Title: OSJNBb0036F07.7 (sulfate adenylyltransferase), Oryza sativa

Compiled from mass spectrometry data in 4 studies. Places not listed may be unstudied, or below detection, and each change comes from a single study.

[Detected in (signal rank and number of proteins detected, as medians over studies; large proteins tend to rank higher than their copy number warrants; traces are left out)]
• seed | no. 910 of 6000 (1 study)
• leaf | no. 1100 of 7800 (3 studies, 1100 to 6200)
• seedling | no. 1200 of 4200 (1 study)